Sus scrofa TMPRSS2, Transmembrane protease serine 2

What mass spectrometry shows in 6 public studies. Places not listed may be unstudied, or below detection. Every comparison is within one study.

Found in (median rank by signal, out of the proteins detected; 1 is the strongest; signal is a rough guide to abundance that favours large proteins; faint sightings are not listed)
• sperm: #980 of 1700 (1 study)
• distal colon: #2100 of 3200 (1 study)

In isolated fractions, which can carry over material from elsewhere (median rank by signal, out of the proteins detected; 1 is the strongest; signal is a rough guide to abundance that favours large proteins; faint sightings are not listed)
• seminal plasma, extracellular vesicles: #160 of 1700 (3 studies, 76 to 280)
• gastric parietal cells, tubulovesicles: #710 of 2400 (1 study)